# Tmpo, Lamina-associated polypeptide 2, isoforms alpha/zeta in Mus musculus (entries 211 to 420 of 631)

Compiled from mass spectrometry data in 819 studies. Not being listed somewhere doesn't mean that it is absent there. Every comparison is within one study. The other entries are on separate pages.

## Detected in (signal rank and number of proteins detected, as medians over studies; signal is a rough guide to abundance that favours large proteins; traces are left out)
• cardiac outflow tract | no. 890 of 6200 (1 study)
• osteoclasts | no. 660 of 3400 (1 study)
• aortic arch | no. 500 of 1900 (2 studies, 360 to 640)
• right ventricle | no. 790 of 4800 (4 studies, 740 to 1400)
• subcutaneous white adipose tissue | no. 890 of 6100 (3 studies, 890 to 1100)
• Hoxb8-derived macrophages | no. 840 of 5100 (2 studies, 630 to 1000)
• CLU177 cells | no. 750 of 4100 (1 study)
• gastruloids | no. 830 of 5000 (1 study)
• gonadal adipose tissue | no. 940 of 6400 (1 study)
• skin | no. 610 of 2600 (4 studies, 390 to 1000)
• left ventricle | no. 830 of 4700 (6 studies, 740 to 1500)
• round spermatids | no. 950 of 6100 (2 studies, 780 to 1100)
• soleus muscle | no. 800 of 4200 (5 studies, 480 to 1500)
• primary hepatocytes | no. 880 of 4900 (2 studies, 440 to 1300)
• liver-recruited macrophages | no. 850 of 4600 (1 study)
• pulmonary artery smooth muscle cells | no. 590 of 2200 (1 study)
• subcutaneous adipose tissue | no. 990 of 6200 (2 studies, 910 to 1100)
• immortalized macrophages | no. 890 of 4900 (1 study)
• colon epithelium (Mus musculus with Citrobacter rodentium) | no. 1000 of 6300 (1 study)
• preosteoclasts | no. 950 of 5600 (1 study)
• lymph node fibroblastic reticular cells | no. 670 of 2800 (1 study)
• hepatocytes | no. 950 of 5300 (4 studies, 220 to 1400)
• tendon | no. 720 of 3000 (2 studies, 650 to 790)
• hematopoietic progenitor cells | no. 1100 of 6600 (1 study)
• colon epithelial cells | no. 930 of 4700 (5 studies, 270 to 2000)
• intestinal villus | no. 440 of 1000 (1 study)
• adipose tissue | no. 1100 of 6500 (1 study)
• pancreatic cancer organoids | no. 980 of 5100 (1 study)
• lineage-negative bone marrow cells | no. 870 of 4000 (1 study)
• cecum | no. 900 of 4200 (1 study)
• J774A.1 cells | no. 780 of 3200 (2 studies, 180 to 1400)
• ileum | no. 550 of 1600 (3 studies, 380 to 1000)
• kidney tubules | no. 1100 of 6100 (2 studies, 1000 to 1200)
• distal colon | no. 1100 of 6000 (1 study)
• cochlea | no. 510 of 1300 (1 study)
• bone marrow-derived dendritic cells | no. 780 of 2900 (2 studies, 380 to 1200)
• kidney cortex | no. 600 of 1700 (2 studies, 250 to 960)
• dendritic cells | no. 340 of 560 (1 study)
• pancreatic islets | no. 1100 of 5700 (6 studies, 380 to 2300)
• cone photoreceptors | no. 490 of 1100 (1 study)
• pericytes | no. 1000 of 5000 (1 study)
• brown adipose tissue | no. 1000 of 5000 (8 studies, middle half 980 to 1200)
• diaphragm | no. 1200 of 6100 (1 study)
• intestinal smooth muscle | no. 470 of 960 (1 study)
• ileum (Mus musculus with Schistosoma mansoni) | no. 500 of 1100 (1 study)
• RAW264.7 cells (Mus musculus with Streptococcus suis) | no. 810 of 2800 (1 study)
• testis | no. 1100 of 5200 (9 studies, middle half 800 to 1300)
• pancreatic epithelial cells | no. 1100 of 5400 (1 study)
• proximal colon | no. 1200 of 5900 (1 study)
• MPC3 cells | no. 790 of 2500 (1 study)
• bronchoalveolar lavage fluid | no. 680 of 1900 (2 studies, 560 to 800)
• epididymal white adipose tissue | no. 1100 of 4800 (5 studies, 830 to 1900)
• cecal submucosal edema | no. 730 of 2100 (1 study)
• dentate gyrus granule cell layer | no. 990 of 3700 (1 study)
• flexor digitorum brevis muscle | no. 680 of 1700 (1 study)
• cornea | no. 530 of 1000 (2 studies, 510 to 550)
• heart left ventricle | no. 900 of 2900 (5 studies, 870 to 1400)
• granulosa cells | no. 950 of 3200 (1 study)
• cortical astrocytes | no. 1000 of 3900 (2 studies, 790 to 1300)
• ML-1 cells | no. 1400 of 7000 (1 study)
• hippocampal neurons | no. 1400 of 7300 (2 studies, 1400 to 1500)
• gastric epithelial cells | no. 1100 of 4400 (1 study)
• skeletal muscle | no. 980 of 3200 (14 studies, middle half 820 to 1200)
• mini-oocytes | no. 1300 of 6000 (1 study)
• heart | no. 1000 of 3400 (33 studies, middle half 790 to 1400)
• olfactory bulb | no. 1300 of 5200 (2 studies, 930 to 1600)
• lens | no. 1000 of 3100 (2 studies, 720 to 1300)
• kidney | no. 1300 of 5200 (24 studies, middle half 860 to 1700)
• extensor digitorum longus muscle | no. 1100 of 3400 (2 studies, 630 to 1500)
• cortical GFP-negative cells | no. 1200 of 3900 (2 studies, 1100 to 1300)
• cultured microglia | no. 1600 of 7000 (1 study)
• B16-F10 cells | no. 1600 of 7400 (1 study)
• LSK hematopoietic stem and progenitor cells | no. 740 of 1500 (1 study)
• saliva | no. 1000 of 2700 (1 study)
• dentate gyrus | no. 1200 of 3800 (2 studies, 650 to 1700)
• Hoxb8-FL cells | no. 980 of 2600 (1 study)
• heart infarct border zone | no. 1100 of 2900 (1 study)
• calvarial osteoblasts | no. 1400 of 4800 (1 study)
• cardiomyocytes | no. 1500 of 5500 (3 studies, 670 to 2300)
• prostate | no. 1100 of 3100 (2 studies, 950 to 1200)
• cornea (Mus musculus with Homo sapiens) | no. 570 of 830 (1 study)
• late 2-cell embryo | no. 1500 of 5200 (2 studies, 1400 to 1500)
• embryo | no. 1500 of 5400 (2 studies, 570 to 2400)
• morula | no. 1300 of 4300 (2 studies, 1200 to 1400)
• quadriceps muscle | no. 1100 of 3100 (3 studies, 400 to 1400)
• reprogrammed hepatocytes | no. 1300 of 3800 (1 study)
• alveolar macrophages | no. 1300 of 4000 (1 study)
• embryo head | no. 1800 of 7400 (1 study)
• brain | no. 1500 of 5100 (37 studies, middle half 1100 to 2000)
• liver | no. 1500 of 5000 (82 studies, middle half 1100 to 1700)
• hypothalamus | no. 1500 of 5000 (8 studies, middle half 1100 to 1600)
• gastrocnemius muscle | no. 1200 of 3100 (6 studies, 910 to 1200)
• brainstem | no. 1200 of 3300 (1 study)
• suprachiasmatic nucleus | no. 850 of 1500 (1 study)
• Hepa 1-6 cells | no. 1700 of 6100 (2 studies, 370 to 3100)
• 4-cell embryo | no. 1300 of 3600 (2 studies, 1300 to 1400)
• muscle | no. 1300 of 3500 (2 studies, 1200 to 1500)
• late 1-cell embryo | no. 1600 of 5200 (2 studies, 1600 to 1700)
• monocytic MDSCs | no. 980 of 1900 (1 study)
• muscle-tendon junction | no. 1300 of 3400 (1 study)
• 8-cell embryo | no. 1400 of 3900 (2 studies, 1400 to 1500)
• cortex | no. 1700 of 5400 (2 studies, 1300 to 2100)
• spinal cord | no. 1300 of 3300 (3 studies, 1000 to 1600)
• synovial fluid | no. 1000 of 2000 (1 study)
• kidney (Mus musculus with Mouse kidney parvovirus) | no. 1100 of 2100 (1 study)
• hippocampus | no. 1600 of 4500 (33 studies, middle half 1500 to 2100)
• oocytes | no. 1300 of 2800 (6 studies, 820 to 2500)
• bone marrow-derived macrophages (Mus musculus with Mycobacterium avium) | no. 1100 of 2100 (1 study)
• cerebral cortex | no. 1600 of 4500 (15 studies, middle half 1400 to 2100)
• hippocampal CA pyramidal cell layer | no. 1500 of 3800 (1 study)
• striatum | no. 1800 of 5400 (8 studies, middle half 1400 to 2800)
• tibialis anterior muscle | no. 1300 of 2500 (2 studies, 1200 to 1300)
• spleen T cells | no. 1500 of 3300 (1 study)
• bone marrow-derived dendritic cells (Mus musculus with Murine coronavirus) | no. 1300 of 2600 (1 study)
• corpus callosum | no. 1900 of 5100 (2 studies, 1400 to 2500)
• thalamus | no. 2600 of 8800 (1 study)
• MII oocytes | no. 2000 of 5200 (2 studies, 1900 to 2100)
• rectus femoris muscle | no. 1500 of 2700 (1 study)
• ventral tegmental area | no. 1600 of 3200 (1 study)
• cerebrospinal fluid | no. 1400 of 2200 (1 study)
• cortico-hippocampal neurons | no. 1800 of 3800 (1 study)
• 2-cell embryo | no. 1400 of 2200 (1 study)
• prefrontal cortex | no. 2500 of 6200 (3 studies, 2000 to 3700)
• mixed forebrain culture | no. 1800 of 3300 (1 study)
• motor cortex | no. 1400 of 2100 (1 study)
• BMA3.1A7 cells | no. 2400 of 5500 (1 study)
• 1-cell embryo | no. 1600 of 2500 (1 study)
• full-grown oocytes | no. 2200 of 4200 (1 study)
• sperm | no. 2300 of 4600 (2 studies, 2100 to 2500)
• nucleus accumbens | no. 2500 of 5400 (1 study)
• pancreatic ductal adenocarcinoma xenograft (Homo sapiens with Mus musculus) | no. 1800 of 2800 (1 study)
• midbrain | no. 2700 of 5100 (1 study)
• primary neurons | no. 3800 of 9200 (1 study)

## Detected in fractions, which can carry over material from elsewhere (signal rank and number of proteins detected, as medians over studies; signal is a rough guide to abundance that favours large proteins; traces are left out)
• bone marrow, membranes | no. 50 of 8500 (1 study)
• B16-F10 cells, protein aggregates | no. 56 of 1400 (1 study)
• embryonic stem cells, mitotic chromosomes | no. 94 of 3100 (1 study)
• brain, pericentric heterochromatin | no. 110 of 2800 (1 study)
• epiblast stem cells, chromatin | no. 130 of 4000 (1 study)
• pluripotent stem cells, chromatin | no. 160 of 5600 (1 study)
• early differentiated embryonic stem cells, chromatin | no. 140 of 4200 (1 study)
• embryonic stem cells, chromatin | no. 130 of 3400 (6 studies, 41 to 350)
• lung, nuclear extract | no. 230 of 7400 (1 study)
• embryonic stem cells, nuclear extract | no. 160 of 3200 (2 studies, 100 to 220)
• embryonic stem cells, acid-extracted histones | no. 85 of 720 (2 studies, 56 to 110)
• RAW264.7 cells, phagosomes | no. 180 of 2800 (1 study)
• cortical cultures, culture medium | no. 170 of 2500 (1 study)
• kidney, nuclear extract | no. 290 of 7200 (1 study)
• embryonic stem cells, nucleus | no. 230 of 4200 (3 studies, 88 to 730)
• cancer-associated fibroblasts, culture medium | no. 220 of 3400 (1 study)
• induced regulatory T cells, cell surface | no. 180 of 2400 (1 study)
• cortical cultures, culture medium (Mus musculus with Human alphaherpesvirus 1) | no. 200 of 2600 (1 study)
• neocortex, polysomes | no. 170 of 2000 (1 study)
• forebrain excitatory neurons, nucleus | no. 180 of 2100 (1 study)
• embryonic fibroblasts, chromatin gradient fraction 4 | no. 190 of 1900 (1 study)
• prostate dorsolateral lobe, extracellular matrix | no. 160 of 1200 (1 study)
• liver, nuclear extract | no. 370 of 6500 (1 study)
• embryonic fibroblasts, chromatin gradient fraction 3 | no. 150 of 990 (1 study)
• pachytene/diplotene/diakinesis spermatocytes, chromatin | no. 220 of 2000 (1 study)
• Neuro-2a cells, insoluble fraction | no. 150 of 800 (1 study)
• leptotene/zygotene spermatocytes, chromatin | no. 210 of 1700 (1 study)
• pancreas, soluble fraction | no. 370 of 4000 (1 study)
• C2C12 cells, nucleus | no. 450 of 5800 (1 study)
• M1 myeloid leukemia cells, cell surface | no. 200 of 990 (1 study)
• C2C12 cells, cytoplasm | no. 520 of 6900 (1 study)
• embryonic fibroblasts, chromatin gradient fraction 2 | no. 280 of 1900 (1 study)
• iKras PDAC cells, OOPS organic phase | no. 340 of 2600 (1 study)
• primary hepatocytes, culture medium | no. 350 of 2900 (1 study)
• pancreatic cancer cells, culture medium | no. 350 of 2800 (1 study)
• Engelbreth-Holm-Swarm sarcoma, extracellular matrix | no. 280 of 1600 (1 study)
• splenic dendritic cells, plasma membrane | no. 270 of 1400 (1 study)
• splenic dendritic cells, intracellular compartment | no. 300 of 1500 (1 study)
• liver, pericentric heterochromatin | no. 360 of 2100 (1 study)
• dental epithelium, nucleus | no. 360 of 2000 (1 study)
• neocortex, 80S ribosomes | no. 400 of 2200 (1 study)
• embryonic fibroblasts, culture medium | no. 390 of 2200 (2 studies, 220 to 560)
• urinary bladder, integral membranes | no. 360 of 1800 (1 study)
• heart, membranes | no. 600 of 4900 (1 study)
• brain, nucleus | no. 480 of 3100 (1 study)
• GT1-7 cells, mitochondria | no. 520 of 3400 (1 study)
• bone marrow-derived dendritic cells, phagosomes | no. 420 of 2300 (1 study)
• iKras PDAC cells, RNA-bound proteins (OOPS interface) | no. 440 of 2200 (1 study)
• lung, integral membranes | no. 460 of 2200 (1 study)
• liver, nucleus | no. 520 of 2800 (1 study)
• hepatic stellate cells, membranes | no. 640 of 3900 (1 study)
• brain endothelial cells, culture medium | no. 460 of 2000 (1 study)
• intestine, integral membranes | no. 470 of 1900 (1 study)
• MH-S cells, extracellular vesicles | no. 810 of 4300 (1 study)
• bone marrow neutrophils, neutrophil extracellular traps | no. 900 of 4600 (1 study)
• J774 macrophages, light membranes | no. 740 of 3100 (1 study)
• brain endothelial cells, extracellular vesicles | no. 940 of 4900 (1 study)
• embryonic stem cells, cytosol | no. 780 of 3300 (1 study)
• mesothelial cells, membranes | no. 1100 of 6000 (1 study)
• tail tendon, soluble fraction | no. 760 of 2600 (1 study)
• liver, extracellular matrix | no. 810 of 2800 (1 study)
• GT1-7 cells, light organelle pellet | no. 930 of 3500 (1 study)
• cerebral cortex, synaptoneurosomes | no. 1500 of 8600 (1 study)
• stem cells, chromatin | no. 1200 of 4300 (1 study)
• gastrocnemius muscle, soluble fraction | no. 1200 of 4300 (1 study)
• bone marrow, cytoplasm | no. 1600 of 7300 (1 study)

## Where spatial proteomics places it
• nucleus | liver, RAW264.7 cells

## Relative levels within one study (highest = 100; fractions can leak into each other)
• blastocyst 100, morula 4
• glomerular endothelial cells 100, mesangial cells 68, podocytes 22
• spleen 100, lung 50, telencephalon 46, kidney 43, down to liver 34
• intestinal crypt (Paneth cell-enriched) 100, intestinal villus 40, intestinal smooth muscle 34
• lung 100, spleen 45, thymus 29
• blastocyst 100, morula 46, 4-cell embryo 43, late 2-cell embryo 43, down to MII oocytes 28
• brain pericentric heterochromatin 100, brain nucleus 20, liver pericentric heterochromatin 20, liver nucleus 17
• tendon 100, muscle-tendon junction 44, skeletal muscle 38
• microglia 100, cultured microglia 24, BV-2 cells 23
• cerebellum 100, hippocampus 26, cerebral cortex 22